**Pseudomonas aeruginosa PA14_12850 Probable acetyltransferase**

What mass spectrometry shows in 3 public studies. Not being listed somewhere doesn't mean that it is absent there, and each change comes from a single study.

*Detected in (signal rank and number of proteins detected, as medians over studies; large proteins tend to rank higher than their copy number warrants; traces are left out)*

- cultured cells	no. 2300 of 3600 (2 studies, 1700 to 2900)

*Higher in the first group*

- nutrient-replete growth vs 48 h nitrogen starvation, in Pseudomonas aeruginosa UCBPP-PA14 cells in MOPS minimal medium: 1.9× (n=4)

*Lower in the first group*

- 10 h vs 1 h of growth, in Pseudomonas aeruginosa PA14 liquid cultures: 1.8× (n=4)